Title: TG O-18:1_16:0_16:0

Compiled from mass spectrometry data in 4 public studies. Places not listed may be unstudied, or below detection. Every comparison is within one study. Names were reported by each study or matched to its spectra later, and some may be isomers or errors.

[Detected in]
- whole body (Haemonchus contortus); 1 study
- HEK293 cells (Homo sapiens); 1 study
- C2C12 cells (Mus musculus); 1 study
- adrenal gland (Mus musculus); 1 study
- brown adipose tissue (Mus musculus); 1 study
- ear skin (Mus musculus); 1 study
- kidney (Mus musculus); 1 study
- liver (Mus musculus); 1 study
- skeletal muscle (Mus musculus); 1 study
- small intestine (Mus musculus); 1 study
- testis (Mus musculus); 1 study
- CD8+ T cells (Mus musculus); 1 study

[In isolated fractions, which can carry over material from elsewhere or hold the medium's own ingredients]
- skeletal muscle, mitochondria (Mus musculus); 1 study